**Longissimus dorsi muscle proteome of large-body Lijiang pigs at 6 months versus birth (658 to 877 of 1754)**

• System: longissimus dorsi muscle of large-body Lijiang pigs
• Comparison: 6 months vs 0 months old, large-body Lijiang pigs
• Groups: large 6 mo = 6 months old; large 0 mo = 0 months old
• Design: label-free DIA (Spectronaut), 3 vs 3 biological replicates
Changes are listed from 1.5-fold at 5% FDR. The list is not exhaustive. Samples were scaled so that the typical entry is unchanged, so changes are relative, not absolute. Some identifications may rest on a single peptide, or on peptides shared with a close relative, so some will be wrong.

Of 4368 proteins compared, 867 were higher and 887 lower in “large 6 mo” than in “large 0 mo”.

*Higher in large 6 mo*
• DHRS7C (dehydrogenase/reductase 7C) — 3.1-fold, 3/3 agree
• ATL2 (atlastin GTPase 2) — 3.1-fold, 3/3 agree
• ASPH (aspartate beta-hydroxylase) — 3.1-fold, 3/3 agree
• ENSSSCP00000017078.4 — 3.1-fold, 3/3 agree
• ACY1 (Aminoacylase-1) — 3.1-fold, 3/3 agree
• METAP1 (methionyl aminopeptidase 1) — 3.1-fold, 3/3 agree
• ENSSSCP00000031221.1 — 3.1-fold, 3/3 agree
• OSTC (oligosaccharyltransferase complex non-catalytic subunit) — 3.1-fold, 3/3 agree
• HSPB1 (heat shock protein family B (small) member 1) — 3-fold, 3/3 agree
• FSD2 (fibronectin type III and SPRY domain containing 2) — 3-fold, 3/3 agree
• ENSSSCP00000049211.3 — 3-fold, 3/3 agree
• MYLK2 (myosin light chain kinase 2) — 3-fold, 3/3 agree
• FRMD3 (FERM domain containing 3) — 3-fold, 3/3 agree
• NEK7 (NIMA related kinase 7) — 3-fold, 3/3 agree
• NKX2-8 (NK2 homeobox 8) — 3-fold, 3/3 agree
• UBL5 (ubiquitin like 5) — 3-fold, 3/3 agree
• C1S (complement C1s) — 3-fold, 3/3 agree
• SELENOT (selenoprotein T) — 3-fold, 3/3 agree
• NT5DC1 (5'-nucleotidase domain containing 1) — 3-fold, 3/3 agree
• ENSSSCP00000007850.3 — 3-fold, 3/3 agree
• PRDX4 (peroxiredoxin 4) — 3-fold, 3/3 agree
• ENSSSCP00000036172.2 — 3-fold, 3/3 agree
• MYH13 (myosin heavy chain 13) — 2.9-fold, 3/3 agree
• MIF (Macrophage migration inhibitory factor) — 2.9-fold, 3/3 agree
• PPCDC (phosphopantothenoylcysteine decarboxylase) — 2.9-fold, 3/3 agree
• ENSSSCP00000001298.6 — 2.9-fold, 3/3 agree
• DNAJB12 (DnaJ heat shock protein family (Hsp40) member B12) — 2.9-fold, 3/3 agree
• PDLIM3 (PDZ and LIM domain 3) — 2.9-fold, 3/3 agree
• CRELD1 (cysteine rich with EGF like domains 1) — 2.9-fold, 3/3 agree
• HRC (histidine rich calcium binding protein) — 2.9-fold, 3/3 agree
• PKLR (pyruvate kinase L/R) — 2.9-fold, 2/2 agree
• OAS2 (2'-5'-oligoadenylate synthetase 2) — 2.9-fold, 2/2 agree
• ENSSSCP00000031657.2 — 2.9-fold, 3/3 agree
• PRKAA1 (protein kinase AMP-activated catalytic subunit alpha 1) — 2.9-fold, 3/3 agree
• SMYD1 (SET and MYND domain containing 1) — 2.9-fold, 3/3 agree
• ZNF622 (zinc finger protein 622) — 2.9-fold, 2/2 agree
• ARMT1 (acidic residue methyltransferase 1) — 2.9-fold, 3/3 agree
• TNNC1 (Troponin C, slow skeletal and cardiac muscles) — 2.9-fold, 3/3 agree
• LMOD3 (leiomodin 3) — 2.8-fold, 3/3 agree
• FN3K (fructosamine 3 kinase) — 2.8-fold, 3/3 agree
• CHAC2 (ChaC glutathione specific gamma-glutamylcyclotransferase 2) — 2.8-fold, 3/3 agree
• MGLL (monoglyceride lipase) — 2.8-fold, 3/3 agree
• ENSSSCP00000035711.2 (myosin light chain 1) — 2.8-fold, 3/3 agree
• ACP1 (Low molecular weight phosphotyrosine protein phosphatase) — 2.8-fold, 3/3 agree
• JPH1 (junctophilin 1) — 2.8-fold, 3/3 agree
• ENSSSCP00000048496.1 — 2.8-fold, 3/3 agree
• L2HGDH (L-2-hydroxyglutarate dehydrogenase) — 2.8-fold, 3/3 agree
• CLIP1 (CAP-Gly domain containing linker protein 1) — 2.8-fold, 3/3 agree
• SEPSECS (Sep (O-phosphoserine) tRNA:Sec (selenocysteine) tRNA synthase) — 2.8-fold, 3/3 agree
• CCDC43 (coiled-coil domain containing 43) — 2.8-fold, 3/3 agree
• PPM1L (protein phosphatase, Mg2+/Mn2+ dependent 1L) — 2.8-fold, 3/3 agree
• ACLY (ATP citrate lyase) — 2.8-fold, 3/3 agree
• MYL2 (myosin light chain 2) — 2.8-fold, 3/3 agree
• TMCO1 (Calcium load-activated calcium channel) — 2.8-fold, 3/3 agree
• ENSSSCP00000039420.2 (methyltransferase like 7A) — 2.8-fold, 3/3 agree
• DUSP3 (dual specificity phosphatase 3) — 2.8-fold, 3/3 agree
• EEF1A2 (eukaryotic translation elongation factor 1 alpha 2) — 2.7-fold, 3/3 agree
• POLR3A (RNA polymerase III subunit A) — 2.7-fold, 3/3 agree
• JSRP1 (junctional sarcoplasmic reticulum protein 1) — 2.7-fold, 3/3 agree
• DNAJB2 (DnaJ heat shock protein family (Hsp40) member B2) — 2.7-fold, 3/3 agree
• TAP1 (transporter 1, ATP binding cassette subfamily B member) — 2.7-fold, 3/3 agree
• ENSSSCP00000019598.2 — 2.7-fold, 3/3 agree
• DBI (Acyl-CoA-binding protein) — 2.7-fold, 3/3 agree
• CCDC124 (coiled-coil domain containing 124) — 2.7-fold, 3/3 agree
• ENSSSCP00000031744.1 — 2.7-fold, 3/3 agree
• EPM2A (EPM2A glucan phosphatase, laforin) — 2.7-fold, 3/3 agree
• CAMK2B (calcium/calmodulin dependent protein kinase II beta) — 2.7-fold, 3/3 agree
• SERPINB1 (serpin family B member 1) — 2.7-fold, 3/3 agree
• ENSSSCP00000037376.2 — 2.7-fold, 3/3 agree
• CRYZ (crystallin zeta) — 2.7-fold, 3/3 agree
• CUTA (cutA divalent cation tolerance homolog) — 2.7-fold, 3/3 agree
• UBXN1 (UBX domain protein 1) — 2.7-fold, 3/3 agree
• SUOX (sulfite oxidase) — 2.7-fold, 3/3 agree
• C19orf12 (chromosome 6 C19orf12 homolog) — 2.7-fold, 3/3 agree
• ENSSSCP00000018697.2 (septin 4) — 2.6-fold, 2/2 agree
• CTDNEP1 (CTD nuclear envelope phosphatase 1) — 2.6-fold, 3/3 agree
• RAB3A (RAB3A, member RAS onco family) — 2.6-fold, 3/3 agree
• PTGES3L (prostaglandin E synthase 3 like) — 2.6-fold, 3/3 agree
• ALPK3 (alpha kinase 3) — 2.6-fold, 3/3 agree
• SBDS (SBDS ribosome maturation factor) — 2.6-fold, 3/3 agree
• TMEM38B (transmembrane protein 38B) — 2.6-fold, 3/3 agree
• PALS1 (protein associated with LIN7 1, MAGUK p55 family member) — 2.6-fold, 2/2 agree
• PLN (Phospholamban) — 2.6-fold, 3/3 agree
• PGGT1B (protein geranylgeranyltransferase type I subunit beta) — 2.6-fold, 3/3 agree
• CTF1 (cardiotrophin 1) — 2.6-fold, 3/3 agree
• C5 (complement C5) — 2.6-fold, 3/3 agree
• TXNL4A (thioredoxin like 4A) — 2.5-fold, 3/3 agree
• PPP1R27 (protein phosphatase 1 regulatory subunit 27) — 2.5-fold, 3/3 agree
• TTL (Tubulin--tyrosine ligase) — 2.5-fold, 2/2 agree
• LSM4 (LSM4 homolog, U6 small nuclear RNA and mRNA degradation associated) — 2.5-fold, 2/2 agree
• ARIH1 (ariadne RBR E3 ubiquitin protein ligase 1) — 2.5-fold, 3/3 agree
• OLA1 (Obg like ATPase 1) — 2.5-fold, 3/3 agree
• RBBP9 (RB binding protein 9, serine hydrolase) — 2.5-fold, 3/3 agree
• UFD1 (ubiquitin recognition factor in ER associated degradation 1) — 2.5-fold, 3/3 agree
• KYAT3 (kynurenine aminotransferase 3) — 2.5-fold, 3/3 agree
• CHMP2A (charged multivesicular body protein 2A) — 2.5-fold, 3/3 agree
• NDUFA1 (NADH:ubiquinone oxidoreductase subunit A1) — 2.5-fold, 3/3 agree
• SYNPO2L (synaptopodin 2 like) — 2.5-fold, 3/3 agree
• ENSSSCP00000036255.1 (adipogenesis associated Mth938 domain containing) — 2.5-fold, 3/3 agree
• CORO6 (coronin 6) — 2.5-fold, 3/3 agree
• TAF6 (TATA-box binding protein associated factor 6) — 2.5-fold, 2/2 agree
• JPT1 (Jupiter microtubule associated homolog 1) — 2.5-fold, 3/3 agree
• GSTO1 (Glutathione S-transferase omega-1) — 2.5-fold, 3/3 agree
• TRAK1 (trafficking kinesin protein 1) — 2.5-fold, 3/3 agree
• FHL1 (four and a half LIM domains 1) — 2.5-fold, 3/3 agree
• ENSSSCP00000079413.1 — 2.5-fold, 3/3 agree
• CFB (Complement factor B) — 2.5-fold, 3/3 agree
• PPP3R1 (protein phosphatase 3 regulatory subunit B, alpha) — 2.5-fold, 3/3 agree
• MTM1 (myotubularin 1) — 2.5-fold, 3/3 agree
• ADI1 (acireductone dioxygenase 1) — 2.5-fold, 3/3 agree

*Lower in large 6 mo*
• SAP18 (Sin3A associated protein 18) — 2.3-fold, 3/3 agree
• KBTBD11 (kelch repeat and BTB domain containing 11) — 2.3-fold, 2/2 agree
• GNAI2 (G protein subunit alpha i2) — 2.3-fold, 3/3 agree
• SRSF6 (serine and arginine rich splicing factor 6) — 2.3-fold, 3/3 agree
• SSB (small RNA binding exonuclease protection factor La) — 2.3-fold, 3/3 agree
• ADD3 (adducin 3) — 2.3-fold, 3/3 agree
• EHD4 (EH domain containing 4) — 2.3-fold, 3/3 agree
• LXN (latexin) — 2.3-fold, 3/3 agree
• CD151 (CD151 molecule) — 2.3-fold, 3/3 agree
• PDXK (pyridoxal kinase) — 2.3-fold, 3/3 agree
• FUCA1 (alpha-L-fucosidase 1) — 2.3-fold, 3/3 agree
• CORO1C (coronin 1C) — 2.3-fold, 3/3 agree
• HNRNPA2B1 (heterogeneous nuclear ribonucleoprotein A2/B1) — 2.3-fold, 3/3 agree
• APRT (adenine phosphoribosyltransferase) — 2.3-fold, 3/3 agree
• CTNNA1 (catenin alpha 1) — 2.3-fold, 3/3 agree
• STRN4 (striatin 4) — 2.3-fold, 3/3 agree
• RCN1 (reticulocalbin 1) — 2.3-fold, 3/3 agree
• FREM2 (FRAS1 related extracellular matrix 2) — 2.3-fold, 3/3 agree
• HNRNPR (heteroous nuclear ribonucleoprotein R) — 2.3-fold, 3/3 agree
• SNRPF (small nuclear ribonucleoprotein polypeptide F) — 2.3-fold, 3/3 agree
• RO60 (Ro60, Y RNA binding protein) — 2.3-fold, 3/3 agree
• SRRT (serrate, RNA effector molecule) — 2.3-fold, 3/3 agree
• PALM (paralemmin) — 2.3-fold, 3/3 agree
• PFKL (phosphofructokinase, liver type) — 2.3-fold, 3/3 agree
• ZNF326 (zinc finger protein 326) — 2.3-fold, 3/3 agree
• DDX39B (Spliceosome RNA helicase DDX39B) — 2.3-fold, 3/3 agree
• ENSSSCP00000023570.2 (DNA topoisomerase I) — 2.3-fold, 3/3 agree
• CLPP (caseinolytic mitochondrial matrix peptidase proteolytic subunit) — 2.3-fold, 3/3 agree
• SH3BGRL3 (SH3 domain binding glutamate rich protein like 3) — 2.2-fold, 3/3 agree
• SEPTIN11 (septin 11) — 2.2-fold, 3/3 agree
• PRXL2B (Prostamide/prostaglandin F synthase) — 2.2-fold, 3/3 agree
• CBX3 (chromobox 3) — 2.2-fold, 3/3 agree
• TRAPPC5 (trafficking protein particle complex subunit 5) — 2.2-fold, 2/2 agree
• EZR (ezrin) — 2.2-fold, 3/3 agree
• CASP3 (caspase 3) — 2.2-fold, 3/3 agree
• HMGCL (3-hydroxy-3-methylglutaryl-CoA lyase) — 2.2-fold, 3/3 agree
• NCALD (neurocalcin delta) — 2.2-fold, 3/3 agree
• TMEM70 (transmembrane protein 70) — 2.2-fold, 3/3 agree
• ENSSSCP00000037568.2 — 2.2-fold, 3/3 agree
• TJP1 (tight junction protein 1) — 2.2-fold, 3/3 agree
• LAMA4 (laminin subunit alpha 4) — 2.2-fold, 3/3 agree
• ENSSSCP00000006390.2 (N-terminal glutamine amidase 1) — 2.2-fold, 3/3 agree
• PDLIM4 (PDZ and LIM domain 4) — 2.2-fold, 3/3 agree
• BUB3 (BUB3 mitotic checkpoint protein) — 2.2-fold, 3/3 agree
• EPB41L2 (erythrocyte membrane protein band 4.1 like 2) — 2.2-fold, 3/3 agree
• SERPINA7 (serpin family A member 7) — 2.2-fold, 3/3 agree
• CD109 (CD109 molecule) — 2.2-fold, 3/3 agree
• ENSSSCP00000061829.1 (DEK proto-onco) — 2.2-fold, 3/3 agree
• TUBB2A (tubulin beta 2A class IIa) — 2.2-fold, 3/3 agree
• CRK (CRK proto-oncogene, adaptor protein) — 2.2-fold, 3/3 agree
• RING1 (ring finger protein 1) — 2.2-fold, 3/3 agree
• RUVBL2 (RuvB like AAA ATPase 2) — 2.2-fold, 3/3 agree
• RHEB (Ras homolog, mTORC1 binding) — 2.2-fold, 3/3 agree
• PECAM1 (platelet and endothelial cell adhesion molecule 1) — 2.2-fold, 3/3 agree
• SMC3 (structural maintenance of chromosomes 3) — 2.2-fold, 3/3 agree
• DHX15 (DEAH-box helicase 15) — 2.2-fold, 3/3 agree
• COX15 (cytochrome c oxidase assembly homolog COX15) — 2.2-fold, 3/3 agree
• ENSSSCP00000064207.1 — 2.2-fold, 3/3 agree
• FBLIM1 (filamin binding LIM protein 1) — 2.2-fold, 3/3 agree
• C1QBP (complement C1q binding protein) — 2.2-fold, 3/3 agree
• COL6A3 (collagen type VI alpha 3 chain) — 2.2-fold, 3/3 agree
• TIMM23B (translocase of inner mitochondrial membrane 23 homolog B) — 2.2-fold, 3/3 agree
• ENSSSCP00000058688.3 — 2.2-fold, 2/2 agree
• LRPPRC (leucine rich pentatricopeptide repeat containing) — 2.2-fold, 3/3 agree
• ENSSSCP00000048794.1 — 2.2-fold, 3/3 agree
• QKI (QKI, KH domain containing RNA binding) — 2.2-fold, 3/3 agree
• IK (IK cytokine) — 2.2-fold, 2/2 agree
• CD2BP2 (CD2 cytoplasmic tail binding protein 2) — 2.2-fold, 3/3 agree
• KHSRP (KH-type splicing regulatory protein) — 2.2-fold, 3/3 agree
• KHDRBS1 (KH RNA binding domain containing, signal transduction associated 1) — 2.2-fold, 3/3 agree
• SPTB (spectrin beta, erythrocytic) — 2.2-fold, 3/3 agree
• GNG12 (G protein subunit gamma 12) — 2.2-fold, 3/3 agree
• PRPF40A (pre-mRNA processing factor 40 homolog A) — 2.2-fold, 3/3 agree
• ENSSSCP00000038855.1 (laminin subunit alpha 2) — 2.2-fold, 3/3 agree
• HNRNPH2 (heterogeneous nuclear ribonucleoprotein H2) — 2.2-fold, 3/3 agree
• NCAM1 (neural cell adhesion molecule 1) — 2.1-fold, 3/3 agree
• TLN1 (talin 1) — 2.1-fold, 3/3 agree
• TIMM10B (translocase of inner mitochondrial membrane 10B) — 2.1-fold, 3/3 agree
• PPP1R14B (protein phosphatase 1 regulatory inhibitor subunit 14B) — 2.1-fold, 3/3 agree
• COL6A2 (collagen type VI alpha 2 chain) — 2.1-fold, 3/3 agree
• ENSSSCP00000079760.1 — 2.1-fold, 3/3 agree
• SLC25A6 (solute carrier family 25 member 6) — 2.1-fold, 3/3 agree
• TPR (translocated promoter region, nuclear basket protein) — 2.1-fold, 3/3 agree
• MRPL41 (mitochondrial ribosomal protein L41) — 2.1-fold, 3/3 agree
• ATP2B2 (ATPase plasma membrane Ca2+ transporting 2) — 2.1-fold, 3/3 agree
• PRPF8 (pre-mRNA processing factor 8) — 2.1-fold, 3/3 agree
• MZT1 (mitotic spindle organizing protein 1) — 2.1-fold, 3/3 agree
• COL4A2 (collagen type IV alpha 2 chain) — 2.1-fold, 3/3 agree
• LBR (lamin B receptor) — 2.1-fold, 3/3 agree
• PXDN (peroxidasin) — 2.1-fold, 3/3 agree
• RPS7 (ribosomal protein S7) — 2.1-fold, 3/3 agree
• FBL (fibrillarin) — 2.1-fold, 3/3 agree
• ENSSSCP00000058322.1 (RB binding protein 4, chromatin remodeling factor) — 2.1-fold, 3/3 agree
• EFHD2 (EF-hand domain family member D2) — 2.1-fold, 3/3 agree
• ACADL (Long-chain specific acyl-CoA dehydrogenase, mitochondrial) — 2.1-fold, 3/3 agree
• PICALM (phosphatidylinositol binding clathrin assembly protein) — 2.1-fold, 3/3 agree
• PPP1R3G (protein phosphatase 1 regulatory subunit 3G) — 2.1-fold, 3/3 agree
• GUCY1A1 (guanylate cyclase 1 soluble subunit alpha 1) — 2.1-fold, 3/3 agree
• ENSSSCP00000034253.2 — 2.1-fold, 3/3 agree
• PALM2AKAP2 (PALM2-AKAP2 fusion) — 2.1-fold, 3/3 agree
• POLR2F (RNA polymerase II, I and III subunit F) — 2.1-fold, 3/3 agree
• PTPRG (protein tyrosine phosphatase receptor type G) — 2.1-fold, 3/3 agree
• PDS5A (PDS5 cohesin associated factor A) — 2.1-fold, 3/3 agree
• JUP (junction plakoglobin) — 2.1-fold, 3/3 agree
• TXNDC5 (thioredoxin domain containing 5) — 2.1-fold, 3/3 agree
• MRE11 (MRE11 homolog, double strand break repair nuclease) — 2.1-fold, 2/2 agree
• RBM25 (RNA binding motif protein 25) — 2.1-fold, 3/3 agree
• ADD1 (adducin 1) — 2.1-fold, 3/3 agree
• AKAP12 (A-kinase anchoring protein 12) — 2.1-fold, 3/3 agree
• MRPS22 (mitochondrial ribosomal protein S22) — 2.1-fold, 3/3 agree